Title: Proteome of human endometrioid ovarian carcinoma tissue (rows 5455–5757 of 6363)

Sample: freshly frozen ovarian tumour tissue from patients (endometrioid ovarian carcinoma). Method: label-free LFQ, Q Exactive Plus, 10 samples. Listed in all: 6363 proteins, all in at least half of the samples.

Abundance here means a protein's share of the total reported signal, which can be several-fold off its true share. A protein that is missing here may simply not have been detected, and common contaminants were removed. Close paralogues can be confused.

SASH3: 2.7 ppm; NR3C1: 2.7 ppm; KIAA1143: 2.7 ppm; AKT1S1: 2.7 ppm; CLEC11A: 2.7 ppm; IGFBP5: 2.7 ppm; RIPK3: 2.7 ppm; EVI2B: 2.7 ppm; POLD3: 2.7 ppm; MED4: 2.7 ppm; MPG: 2.7 ppm; CD93: 2.7 ppm; DNAAF2: 2.6 ppm; RHOB: 2.6 ppm; SYNRG: 2.6 ppm; VTI1A: 2.6 ppm; ISCA2: 2.6 ppm; CRIPT: 2.6 ppm; TSEN15: 2.6 ppm; IREB2: 2.6 ppm; C2CD2: 2.6 ppm; C1RL: 2.6 ppm; MECOM: 2.6 ppm; GLMN: 2.6 ppm; ATF1: 2.6 ppm; LMOD3: 2.6 ppm.
TRMT2A: 2.6 ppm; ACBD5: 2.6 ppm; HMGXB4: 2.6 ppm; IFT88: 2.6 ppm; CLK3: 2.6 ppm; MTTP: 2.6 ppm; XRN1: 2.6 ppm; CCDC91: 2.6 ppm; BRD7: 2.6 ppm; MB: 2.5 ppm; DOLPP1: 2.5 ppm; TMPPE: 2.5 ppm; ABCC3: 2.5 ppm; METTL17: 2.5 ppm; SETMAR: 2.5 ppm; RPS6KA4: 2.5 ppm; SELENOP: 2.5 ppm; TRAPPC9: 2.5 ppm; UBTD2/UBTD1: 2.5 ppm; ERICH3: 2.5 ppm; NDUFAF6: 2.5 ppm; DOCK10: 2.5 ppm; C5AR1: 2.5 ppm; ERVMER34-1: 2.5 ppm; RNF149: 2.5 ppm; ITPK1: 2.5 ppm.
ARB2A: 2.5 ppm; XRCC4: 2.5 ppm; SFXN4: 2.5 ppm; GALNT10: 2.5 ppm; NOB1: 2.5 ppm; SMG8: 2.5 ppm; ARK2N: 2.5 ppm; KIF3A: 2.5 ppm; PRKAB2: 2.5 ppm; CCDC97: 2.5 ppm; MT-ND6: 2.5 ppm; SZRD1: 2.5 ppm; CCDC186: 2.5 ppm; INTS12: 2.5 ppm; AGPAT1: 2.5 ppm; ARFRP1: 2.5 ppm; ITGA11: 2.5 ppm; DHRS13: 2.5 ppm; NF2: 2.5 ppm; RETN: 2.5 ppm; PIK3CA: 2.5 ppm; SYS1: 2.5 ppm; CCNH: 2.5 ppm; PTPN9: 2.5 ppm; PTTG1IP: 2.4 ppm; SRXN1: 2.4 ppm.
PGGT1B: 2.4 ppm; DCAF13: 2.4 ppm; OSGEPL1: 2.4 ppm; POLR2D: 2.4 ppm; PTGDS: 2.4 ppm; SUDS3: 2.4 ppm; HEATR5A: 2.4 ppm; HLA-F: 2.4 ppm; DERPC: 2.4 ppm; IFT20: 2.4 ppm; CEP43: 2.4 ppm; RABGAP1L: 2.4 ppm; AHR: 2.4 ppm; STK11IP: 2.4 ppm; ATP6V0A2: 2.4 ppm; CENPV: 2.4 ppm; PRC1: 2.4 ppm; INIP: 2.4 ppm; RMND1: 2.4 ppm; METTL14: 2.4 ppm; CMPK2: 2.4 ppm; SLU7: 2.4 ppm; TGFB2: 2.4 ppm; PIGN: 2.4 ppm; MTX3: 2.4 ppm; TESC: 2.4 ppm.
PAFAH2: 2.4 ppm; GDPGP1: 2.4 ppm; MLLT1: 2.4 ppm; MAP4K3: 2.4 ppm; PROCR: 2.4 ppm; HOMER2: 2.4 ppm; BNIP2: 2.4 ppm; SLC38A10: 2.3 ppm; TTC4: 2.3 ppm; AQP1: 2.3 ppm; SEL1L3: 2.3 ppm; HABP4: 2.3 ppm; MTURN: 2.3 ppm; CAPN5: 2.3 ppm; IL33: 2.3 ppm; PPP1R13L: 2.3 ppm; EXOSC1: 2.3 ppm; MEN1: 2.3 ppm; POLR3F: 2.3 ppm; MCL1: 2.3 ppm; ITPRIP: 2.3 ppm; FRZB: 2.3 ppm; ICA1: 2.3 ppm; SLC39A6: 2.3 ppm; PHKA2: 2.3 ppm; EFNB1: 2.3 ppm.
PSMG4: 2.3 ppm; ZDHHC5: 2.3 ppm; RHBDF2: 2.3 ppm; L3HYPDH: 2.3 ppm; TBC1D8: 2.3 ppm; PDRG1: 2.3 ppm; B4GALNT3: 2.3 ppm; BORCS6: 2.3 ppm; HSPB8: 2.3 ppm; GPR107: 2.3 ppm; TAF6: 2.3 ppm; ADH6: 2.3 ppm; ICAM3: 2.3 ppm; RNASEH2C: 2.3 ppm; TSPAN9: 2.3 ppm; MARS2: 2.3 ppm; SAAL1: 2.3 ppm; DDX19B: 2.3 ppm; TOP2A: 2.3 ppm; GPT2: 2.2 ppm; TLR2: 2.2 ppm; ARL15: 2.2 ppm; TP53BP2: 2.2 ppm; ZNF622: 2.2 ppm; PDE5A: 2.2 ppm; B4GALT4: 2.2 ppm.
LRCH3: 2.2 ppm; VLDLR: 2.2 ppm; HDAC8: 2.2 ppm; HACL1: 2.2 ppm; SCAF8: 2.2 ppm; MED28: 2.2 ppm; PBLD: 2.2 ppm; RBM7: 2.2 ppm; ARHGAP26: 2.2 ppm; HPGD: 2.2 ppm; TAB1: 2.2 ppm; MMP11: 2.2 ppm; HLTF: 2.2 ppm; RFT1: 2.2 ppm; USP16: 2.2 ppm; CC2D2A: 2.2 ppm; KTI12: 2.2 ppm; ARMCX2: 2.2 ppm; SCARB1: 2.2 ppm; CNNM4: 2.2 ppm; CNOT6/CNOT6L: 2.2 ppm; WASHC3: 2.2 ppm; RB1CC1: 2.2 ppm; MAGI1: 2.2 ppm; IFIT2: 2.2 ppm; CDKN2AIPNL: 2.2 ppm.
DHX40: 2.2 ppm; RREB1: 2.2 ppm; BIN2: 2.2 ppm; HGH1: 2.1 ppm; TRAF3IP2: 2.1 ppm; DCP1B: 2.1 ppm; CR1: 2.1 ppm; SMIM1: 2.1 ppm; EPN2: 2.1 ppm; CRTC1: 2.1 ppm; FADS1: 2.1 ppm; FNDC1: 2.1 ppm; HMGN2: 2.1 ppm; GTF2E1: 2.1 ppm; CDKN1B: 2.1 ppm; C3orf38: 2.1 ppm; ADGRL2: 2.1 ppm; FGGY: 2.1 ppm; MPHOSPH8: 2.1 ppm; ZC2HC1A: 2.1 ppm; RANBP9: 2.1 ppm; GPR108: 2.1 ppm; ARHGEF10L: 2.1 ppm; TRAF3IP1: 2.1 ppm; CDA: 2.1 ppm; UVRAG: 2.1 ppm.
IL1RN: 2.1 ppm; CIZ1: 2.1 ppm; KCTD15: 2.1 ppm; IGLV2-18: 2.1 ppm; MAX: 2.1 ppm; RGS14: 2.1 ppm; TNFRSF10C: 2.1 ppm; SCUBE1: 2.1 ppm; RPP40: 2.1 ppm; CDKN2C: 2.1 ppm; TTC39B: 2.1 ppm; THBS3: 2.1 ppm; ZNF503: 2.1 ppm; EPS8L3: 2.1 ppm; C2orf49: 2.1 ppm; CYRIA: 2.1 ppm; PDE4DIP: 2.1 ppm; TXNDC15: 2.1 ppm; FCGR2A: 2.1 ppm; ADGRG1: 2.1 ppm; CD34: 2.1 ppm; TIMM21: 2 ppm; TSPYL5: 2 ppm; DPH2: 2 ppm; MOB3A: 2 ppm; IFT81: 2 ppm.
PKP1: 2 ppm; ANKHD1: 2 ppm; RFX5: 2 ppm; MORF4L2: 2 ppm; KCTD21: 2 ppm; PNO1: 2 ppm; POMP: 2 ppm; PTPN2: 2 ppm; DGUOK: 2 ppm; MGARP: 2 ppm; TMC5: 2 ppm; SELENOW: 2 ppm; HMCES: 2 ppm; SMAD1: 2 ppm; CENPC: 2 ppm; MKLN1: 2 ppm; CD38: 2 ppm; GABARAPL2: 2 ppm; RNASEL: 2 ppm; PDSS2: 2 ppm; MAEA: 2 ppm; OSBPL10: 2 ppm; TMEM260: 2 ppm; GFER: 2 ppm; HDAC3: 2 ppm; WIPF1: 2 ppm.
CMC2: 2 ppm; ROR2: 2 ppm; SRGAP3: 2 ppm; MRTFB: 2 ppm; TBC1D17: 2 ppm; UPF3B: 2 ppm; TTC13: 2 ppm; Mgu: 2 ppm; CLCN3: 2 ppm; TTC39C: 2 ppm; ZNFX1: 2 ppm; POLR1G: 2 ppm; LRP2: 2 ppm; HKDC1: 2 ppm; CASTOR2: 2 ppm; FMC1: 1.9 ppm; ADO: 1.9 ppm; MAPKAPK3: 1.9 ppm; TARBP1: 1.9 ppm; GXYLT1: 1.9 ppm; LFNG: 1.9 ppm; PLSCR3: 1.9 ppm; CYP17A1: 1.9 ppm; PEX3: 1.9 ppm; POP4: 1.9 ppm; KDELR2: 1.9 ppm.
PHF10: 1.9 ppm; NOA1: 1.9 ppm; PAGR1: 1.9 ppm; SP110: 1.9 ppm; PI4KB: 1.9 ppm; SLC12A9: 1.9 ppm; ABCB8: 1.9 ppm; REEP4: 1.9 ppm; RFX3: 1.9 ppm; TEAD1/TEAD4: 1.9 ppm; LPGAT1: 1.9 ppm; LARP4: 1.9 ppm; IGLV3-1: 1.9 ppm; CDK12: 1.9 ppm; CMA1: 1.9 ppm; CMIP: 1.9 ppm; C4orf33: 1.9 ppm.